# Homo sapiens CELF1 CUGBP Elav-like family member 1 (entries 1 to 272 of 818)

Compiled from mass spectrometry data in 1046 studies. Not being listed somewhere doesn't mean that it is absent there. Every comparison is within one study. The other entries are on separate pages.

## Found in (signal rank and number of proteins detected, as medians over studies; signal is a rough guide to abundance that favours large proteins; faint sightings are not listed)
• VL-17A cells; rank 370 of 6100 (1 study)
• HEK293T cells (Homo sapiens with Severe acute respiratory syndrome coronavirus 2); rank 360 of 5200 (1 study)
• SEM cells; rank 520 of 8100 (1 study)
• dentate gyrus; rank 560 of 4900 (1 study)
• LP-1 cells; rank 800 of 8100 (1 study)
• MAST109 cells; rank 840 of 8700 (1 study)
• iPSC-derived cardiac cells; rank 750 of 6800 (1 study)
• medulloblastoma tumor; rank 840 of 8300 (1 study)
• MD55A3 cells; rank 820 of 7700 (1 study)
• embryoid bodies; rank 800 of 7200 (1 study)
• BLM cells; rank 850 of 7700 (1 study)
• NBL-S cells; rank 610 of 3900 (1 study)
• Ewing sarcoma cells; rank 840 of 7300 (1 study)
• QBI-293 cells; rank 820 of 7000 (1 study)
• SK-MEL-147 cells; rank 880 of 8000 (1 study)
• H9 embryonic stem cells; rank 670 of 4600 (1 study)
• D283 Med cells; rank 980 of 9600 (1 study)
• NCI-H660 cells; rank 990 of 9500 (1 study)
• Mast97 cells; rank 970 of 8700 (1 study)
• SH-SY5Y cells; rank 910 of 7500 (12 studies, middle half 770 to 1300)
• iPSC-derived midbrain progenitor cells; rank 860 of 6700 (1 study)
• NLF cells; rank 630 of 3600 (1 study)
• induced pluripotent stem cells; rank 920 of 7200 (19 studies, middle half 760 to 1300)
• T2 cells; rank 750 of 4700 (1 study)
• prostate cancer cells; rank 740 of 4500 (4 studies, 620 to 1500)
• HAP1 cells; rank 940 of 7000 (12 studies, middle half 800 to 1500)
• trophectoderm-like cells; rank 1100 of 8600 (1 study)
• Merkel cell carcinoma xenograft tumor (Homo sapiens with Mus musculus); rank 1200 of 11000 (1 study)
• telencephalic organoids; rank 890 of 5900 (1 study)
• Purkinje cells; rank 680 of 3400 (1 study)
• brain endothelial cells; rank 1100 of 8500 (1 study)
• N/TERT-1 keratinocytes; rank 990 of 6900 (1 study)
• neurons; rank 910 of 5800 (1 study)
• neural stem cell spheroids; rank 620 of 2600 (1 study)
• ERα-CALUX cells; rank 820 of 4700 (1 study)
• JeKo-1 cells; rank 900 of 5500 (1 study)
• embryonic stem cells; rank 1000 of 7100 (6 studies, 440 to 2600)
• OPM-2 cells; rank 1100 of 8100 (1 study)
• HSC-6 cells; rank 720 of 3200 (1 study)
• H1299 cells; rank 1100 of 7300 (3 studies, 1100 to 2800)
• medulloblastoma; rank 1100 of 7700 (2 studies, 820 to 1400)
• neural progenitor cells; rank 970 of 5700 (5 studies, 460 to 1600)
• double-positive cells; rank 970 of 5800 (1 study)
• Flp-In 293 cells; rank 1100 of 7700 (1 study)
• A549-hACE2 cells (Homo sapiens with Severe acute respiratory syndrome coronavirus 2); rank 1100 of 6700 (1 study)
• A549-hACE2 cells; rank 1100 of 6700 (1 study)
• HFFF2 cells (Homo sapiens with Human betaherpesvirus 5); rank 1100 of 6800 (1 study)
• HEK293 Flp-In cells; rank 1200 of 8400 (1 study)
• pluripotent stem cells; rank 990 of 5600 (1 study)
• RKO cells; rank 990 of 5600 (8 studies, middle half 920 to 1200)
• SK-N-BE(2) cells (Homo sapiens with Human alphaherpesvirus 3); rank 990 of 5600 (1 study)
• NCI-H1650 cells; rank 770 of 3300 (1 study)
• NALM-6 cells; rank 1200 of 8100 (1 study)
• HCT-15 cells; rank 1000 of 5900 (2 studies, 970 to 1100)
• IMR-32 cells; rank 770 of 3200 (1 study)
• CHME3 cells; rank 850 of 3800 (1 study)
• SW1463 cells; rank 1300 of 8600 (1 study)
• iPSC-derived dopaminergic neurons; rank 1300 of 8800 (1 study)
• KM12L4a cells; rank 1100 of 5600 (1 study)
• kidney endothelial cells; rank 1300 of 8500 (1 study)
• OCI-Ly1 cells; rank 1300 of 7900 (1 study)
• cardiac endothelial cells; rank 1300 of 8400 (1 study)
• liver endothelial cells; rank 1300 of 8400 (1 study)
• T-ALL cells; rank 1000 of 4800 (2 studies, 900 to 1100)
• LUHMES cells; rank 990 of 4700 (2 studies, 890 to 1100)
• brainstem organoids; rank 790 of 3000 (1 study)
• NCI-H23 cells; rank 1100 of 6100 (2 studies, 1000 to 1200)
• mammary epithelial and breast cancer cell lines; rank 960 of 4300 (1 study)
• H460 cells; rank 1000 of 4800 (2 studies, 460 to 1600)
• SF188 cells; rank 790 of 2800 (1 study)
• neural stem cells; rank 1400 of 8400 (2 studies, 510 to 2200)
• 1321N1 cells; rank 1600 of 11000 (1 study)
• lung endothelial cells; rank 1400 of 8500 (1 study)
• Ramos cells; rank 1000 of 4500 (5 studies, 840 to 1300)
• cortical plate; rank 780 of 2600 (1 study)
• 22Rv1 cells; rank 1100 of 5100 (8 studies, middle half 1000 to 1400)
• Huh7 cells (Homo sapiens with Dengue virus); rank 660 of 1800 (1 study)
• tumor; rank 1200 of 6200 (1 study)
• SK-N-BE(2) cells; rank 1300 of 6600 (2 studies, 910 to 1600)
• PC-3 cells; rank 1300 of 6600 (8 studies, middle half 1100 to 1600)
• SW620 cells; rank 1300 of 6500 (5 studies, 640 to 1500)
• MIA PaCa-2 cells; rank 1200 of 5600 (10 studies, middle half 1100 to 1400)
• KMS-34 cells; rank 1100 of 4700 (1 study)
• stem cell-derived islets; rank 1100 of 4700 (1 study)
• pancreatic stellate cells; rank 1000 of 4200 (1 study)
• HK-2 cells; rank 1100 of 4600 (2 studies, 670 to 1500)
• KCNR cells; rank 1500 of 8700 (1 study)
• SW480 and SW620 cells; rank 960 of 3700 (1 study)
• iPSC-derived podocytes; rank 920 of 3400 (1 study)
• SCC-25 cells; rank 910 of 3300 (1 study)
• LS180 cells; rank 1700 of 11000 (1 study)
• 1411H cells; rank 740 of 2100 (1 study)
• iPSC-derived neurons; rank 1300 of 6800 (6 studies, 1200 to 2400)
• SW480 cells; rank 1400 of 6900 (7 studies, 450 to 4100)
• luminal progenitor cells; rank 1300 of 5800 (1 study)
• Patu-T cells; rank 860 of 2800 (1 study)
• glioblastoma cells; rank 1300 of 6400 (5 studies, 1100 to 3700)
• A549 cells (Homo sapiens with Human adenovirus C serotype 5); rank 1200 of 5600 (1 study)
• diffuse intrinsic pontine glioma cells; rank 840 of 2600 (1 study)
• induced neurons; rank 1400 of 6700 (4 studies, 520 to 2400)
• Hs 578T cells; rank 1200 of 5600 (2 studies, 980 to 1500)
• ES-2 cells; rank 1200 of 4800 (1 study)
• SeAx cells; rank 980 of 3500 (1 study)
• Panc 10.05 cells; rank 1200 of 5500 (1 study)
• HPB-ALL cells; rank 950 of 3200 (1 study)
• H441 cells; rank 1500 of 7600 (3 studies, 1300 to 2000)
• giant cell tumor of bone cells; rank 1400 of 7000 (1 study)
• 143B cells; rank 1100 of 4500 (1 study)
• fibroblasts (Homo sapiens with human cytomegalovirus); rank 1400 of 6600 (1 study)
• CD4+ T cells; rank 1500 of 7700 (3 studies, 960 to 4700)
• MEL202 R625G-DEG cells; rank 1500 of 7900 (1 study)
• OECM-1 cells; rank 1400 of 6700 (1 study)
• HEK293 cells; rank 1300 of 6000 (42 studies, middle half 1100 to 1700)
• SKOV3-IP1 cells; rank 1400 of 6300 (1 study)
• SK-N-BE(2)-C cells; rank 1200 of 4700 (1 study)
• Huh7 cells (Homo sapiens with Severe acute respiratory syndrome coronavirus 2); rank 1300 of 5900 (2 studies, 1000 to 1600)
• HLE-B3 cells; rank 1200 of 4600 (1 study)
• LNCaP cells; rank 1300 of 6100 (6 studies, 830 to 1700)
• glioma stem cells; rank 1400 of 7000 (3 studies, 920 to 1900)
• cancer cell lines; rank 1500 of 6900 (2 studies, 1300 to 1600)
• MelJuSo cells; rank 1200 of 5000 (2 studies, 930 to 1600)
• LNCaP-abl cells; rank 760 of 1900 (1 study)
• skin tumor; rank 1400 of 6500 (1 study)
• midbrain organoids; rank 1400 of 6300 (1 study)
• HK-2 cells (Homo sapiens with Severe acute respiratory syndrome coronavirus 2); rank 1200 of 4300 (1 study)
• NT2 cells; rank 1400 of 6100 (2 studies)
• A431 cells; rank 1400 of 6200 (4 studies, 1100 to 2100)
• osteosarcoma cells; rank 1500 of 7100 (1 study)
• SW1990 cells; rank 1500 of 7000 (1 study)
• frontal lobe; rank 960 of 3000 (1 study)
• NIH:OVCAR-3 cells; rank 1200 of 4900 (1 study)
• ventricular zone; rank 900 of 2600 (1 study)
• 293T cells; rank 1300 of 5400 (2 studies, 1000 to 1600)
• K029A cells; rank 1400 of 6600 (1 study)
• HMC3 cells; rank 1600 of 8100 (2 studies, 880 to 2300)
• Calu-3 cells; rank 1500 of 7400 (2 studies, 1200 to 1900)
• Panc-1 cells; rank 1400 of 5900 (7 studies, 760 to 2400)
• blood outgrowth endothelial cells; rank 1600 of 8300 (1 study)
• proximal tubular epithelial cells; rank 1400 of 6400 (1 study)
• colon organoids; rank 1600 of 7500 (1 study)
• U-87 MG cells; rank 1600 of 7900 (2 studies, 1300 to 1900)
• NCI-H1975 cells; rank 1300 of 5500 (2 studies, 1100 to 1600)
• coronary artery endothelial cells; rank 1200 of 4700 (3 studies, 1200 to 1300)
• hTERT RPE-1 cells; rank 1600 of 7800 (2 studies, 1100 to 2100)
• SK-N-SH cells (Homo sapiens with Severe acute respiratory syndrome coronavirus 2); rank 1200 of 4600 (1 study)
• A2780 cells; rank 1600 of 7300 (3 studies, 930 to 3200)
• Huh7 cells (Homo sapiens with Zika virus); rank 780 of 1800 (1 study)
• HBEC3-KT cells; rank 1200 of 4600 (1 study)
• AML cells; rank 1400 of 5700 (2 studies, 850 to 1900)
• NCI-H292 cells; rank 1400 of 6000 (1 study)
• MDA-MB-468 cells; rank 1400 of 5600 (5 studies, 1000 to 2200)
• fibroblasts (Homo sapiens with Human betaherpesvirus 5); rank 1500 of 6900 (1 study)
• DU145 cells; rank 1500 of 6200 (2 studies, 720 to 2200)
• cultured cancer cells; rank 1700 of 8300 (1 study)
• Jurkat cells; rank 1500 of 6300 (16 studies, middle half 1300 to 2000)
• 293T cells (Homo sapiens with Severe acute respiratory syndrome coronavirus 2); rank 1600 of 7600 (1 study)
• OVCAR-8 cells; rank 1500 of 6000 (3 studies, 880 to 1600)
• cerebral organoids; rank 1400 of 5400 (9 studies, middle half 1300 to 1700)
• LPS141 cells; rank 1500 of 6600 (1 study)
• bladder cancer cell lines; rank 1300 of 4900 (1 study)
• BE(2)-C cells; rank 1400 of 5400 (2 studies, 1200 to 1500)
• pancreatic neuroendocrine neoplasm; rank 1600 of 7000 (1 study)
• BT-474 cells; rank 1500 of 5800 (4 studies, 750 to 2000)
• SK-N-SH cells (Homo sapiens with Japanese encephalitis virus); rank 1100 of 3200 (1 study)
• pluripotent stem cell-derived neurons; rank 1200 of 4100 (1 study)
• IMR-90 cells; rank 1600 of 7500 (1 study)
• AC16 cells (Homo sapiens with Severe acute respiratory syndrome coronavirus 2); rank 1300 of 4400 (1 study)
• endothelial colony forming cells; rank 1800 of 8300 (1 study)
• HPNE cells; rank 1400 of 4900 (1 study)
• C-28/I2 cells; rank 1200 of 3800 (1 study)
• N/TERT keratinocytes; rank 1300 of 4700 (1 study)
• U2OS cells; rank 1400 of 5400 (17 studies, middle half 1100 to 2000)
• induced hepatocytes; rank 1500 of 5900 (1 study)
• HaCaT cells (Homo sapiens with Human alphaherpesvirus 1); rank 1500 of 5800 (1 study)
• SK-N-SH cells; rank 1100 of 3300 (1 study)
• HFF-1 cells (Homo sapiens with Human betaherpesvirus 5); rank 1400 of 5100 (1 study)
• KM12SM cells; rank 1600 of 6700 (1 study)
• SCC13 cells; rank 1300 of 4400 (1 study)
• HaCaT cells; rank 1200 of 3900 (7 studies, 910 to 2200)
• iPSC-derived astrocytes (Homo sapiens with JC polyomavirus); rank 1700 of 7600 (1 study)
• KM12 cells; rank 1500 of 5500 (2 studies, 1300 to 1600)
• neuroblastoma cells; rank 1200 of 3800 (1 study)
• Huh7 cells; rank 1700 of 7000 (12 studies, middle half 1400 to 2100)
• KM12C cells; rank 1600 of 6800 (1 study)
• LS174T cells; rank 1400 of 4700 (2 studies, 1300 to 1500)
• gastric cancer cell lines; rank 1700 of 7500 (1 study)
• HEK293T cells; rank 1500 of 5400 (44 studies, middle half 1100 to 1800)
• A673 cells; rank 1500 of 5900 (2 studies, 1400 to 1700)
• DAOY cells; rank 1500 of 5900 (2 studies, 1200 to 1900)
• iPSC-derived neuronal cells; rank 1800 of 7600 (1 study)
• BT-549 cells; rank 1500 of 5900 (4 studies, 860 to 1700)
• WM-266-4 cells; rank 1000 of 2500 (1 study)
• imBMEP-A cells; rank 1200 of 3500 (1 study)
• DLD-1 cells; rank 1400 of 4600 (7 studies, 1300 to 1900)
• SK-MEL-2 cells; rank 1600 of 6600 (1 study)
• NT2-D1 cells; rank 1400 of 4800 (1 study)
• AGS cells; rank 1500 of 5300 (3 studies, 1200 to 2900)
• Calu-3 cells (Homo sapiens with Severe acute respiratory syndrome coronavirus 2); rank 1800 of 7400 (4 studies, 1400 to 1800)
• TIG-3 cells; rank 1700 of 6700 (1 study)
• DKFZ-BT40 cells; rank 1500 of 5600 (1 study)
• OVCAR-3 cells; rank 1800 of 7300 (3 studies, 1100 to 2200)
• MCF7 cells; rank 1400 of 4600 (30 studies, middle half 1000 to 1700)
• pericytes; rank 1700 of 6500 (1 study)
• PNT1A cells; rank 1500 of 5300 (1 study)
• A431/CCKBR cells; rank 1200 of 3500 (1 study)
• SUP-T1 cells; rank 1100 of 2700 (2 studies)
• CaOV3 cells; rank 1500 of 5000 (1 study)
• LM2 cells; rank 1800 of 7400 (1 study)
• endothelial cells; rank 1400 of 4300 (1 study)
• MDA-MB-231-LM2 cells; rank 1600 of 5600 (1 study)
• SK-N-SH cells (Homo sapiens with West Nile virus); rank 1200 of 3200 (1 study)
• jejunal enteroids; rank 1700 of 6700 (1 study)
• KARPAS-45 cells; rank 1200 of 3400 (1 study)
• SU.86.86 cells; rank 1900 of 7900 (1 study)
• EGI-1 cells; rank 1600 of 5800 (1 study)
• keratinocytes; rank 1300 of 4000 (5 studies, 1200 to 1900)
• HT-29 cells; rank 1800 of 7100 (6 studies, 770 to 2500)
• colorectal cancer organoids; rank 1700 of 6200 (3 studies, 1100 to 3300)
• HUVEC-CS cells; rank 1600 of 5900 (1 study)
• AC16 cells; rank 1700 of 6500 (2 studies, 1100 to 2300)
• tumor pericytes; rank 1600 of 5600 (1 study)
• Huh7 cells (Homo sapiens with Poliovirus); rank 900 of 1800 (1 study)
• HFFF-TERT fibroblasts (Homo sapiens with Human betaherpesvirus 5); rank 1800 of 7000 (2 studies, 1200 to 2300)
• AsPC-1 cells; rank 1300 of 4000 (3 studies, 1200 to 1600)
• A375 cells; rank 1600 of 6000 (13 studies, middle half 1400 to 1800)
• 92-1 cells; rank 1200 of 2900 (1 study)
• BJ-5ta cells; rank 1700 of 6400 (1 study)
• HCC1937 cells; rank 1400 of 4100 (1 study)
• cortical organoids; rank 1500 of 4900 (4 studies, 1300 to 2600)
• H226 cells; rank 1200 of 3100 (1 study)
• breast tumor; rank 1500 of 4700 (4 studies, 940 to 3400)
• KYSE-270 cells; rank 2000 of 8300 (1 study)
• LS1034 cells; rank 1900 of 7900 (1 study)
• cortical neurons; rank 1000 of 2200 (1 study)
• aortic endothelial cells; rank 1700 of 6100 (2 studies, 1200 to 2200)
• SW48 cells; rank 1300 of 3400 (1 study)
• HT-1080 cells; rank 1500 of 5000 (5 studies, 1000 to 2000)
• P12-ICHIKAWA cells; rank 1300 of 3300 (1 study)
• HCT116 cells; rank 1700 of 5700 (28 studies, middle half 1500 to 2200)
• MDA-MB-231 cells; rank 1500 of 4700 (32 studies, middle half 1100 to 1800)
• LN-229 cells; rank 1200 of 2900 (1 study)
• BT-20 cells; rank 1700 of 6000 (2 studies, 1600 to 1800)
• THP-1 macrophages; rank 1600 of 5500 (7 studies, 970 to 3400)
• pancreatic cancer cells; rank 1700 of 6300 (3 studies, 830 to 2800)
• WaGa cells (Homo sapiens with Merkel cell polyomavirus); rank 1400 of 4200 (1 study)
• iPSC-derived myoblasts; rank 1700 of 5700 (1 study)
• Hep3B2.1-7 cells; rank 1800 of 6600 (1 study)
• ovarian tumor; rank 1900 of 7300 (3 studies, 1600 to 2800)
• IGROV1 cells; rank 1600 of 5200 (1 study)
• Huh7 cells (Homo sapiens with SARS coronavirus); rank 1800 of 6500 (1 study)
• enteroids; rank 1800 of 6300 (1 study)
• Capan-2 cells; rank 1600 of 4900 (1 study)
• BPH1 cells; rank 880 of 1600 (1 study)
• PEER cells; rank 1300 of 3400 (1 study)
• U251 cells; rank 1600 of 5400 (3 studies, 1500 to 1700)
• A375R cells; rank 1700 of 5600 (1 study)
• Caki-1 cells; rank 1200 of 2800 (2 studies, 1100 to 1200)
• PANC-1 and stellate cell co-culture; rank 1100 of 2200 (1 study)
• iPSC-derived midbrain dopaminergic neurons; rank 1900 of 6800 (2 studies, 1100 to 2600)
• ACHN cells; rank 1300 of 3400 (1 study)
• exocrine pancreas; rank 1900 of 6700 (1 study)
• T47D cells; rank 1500 of 4300 (8 studies, middle half 1200 to 1700)
• DKFZ-BT66 cells; rank 1700 of 5700 (1 study)
• A549 cells (Homo sapiens with Influenza A virus); rank 1900 of 7100 (4 studies, 610 to 3000)
• WPMY-1 cells; rank 1300 of 3100 (1 study)
• THP-1 cells; rank 1700 of 5900 (13 studies, middle half 1600 to 2200)
• T24 cells; rank 1700 of 5700 (3 studies, 1600 to 2200)
• cerebellum; rank 1400 of 3700 (4 studies, 1200 to 2100)
• adipose-derived stem cells; rank 1300 of 3100 (1 study)
• Caco-2 cells (Homo sapiens with Severe acute respiratory syndrome coronavirus 2); rank 1600 of 5100 (4 studies, 1300 to 1900)
• iPSC-derived endothelial cells; rank 1900 of 6700 (1 study)
• LOUCY cells; rank 1400 of 3600 (1 study)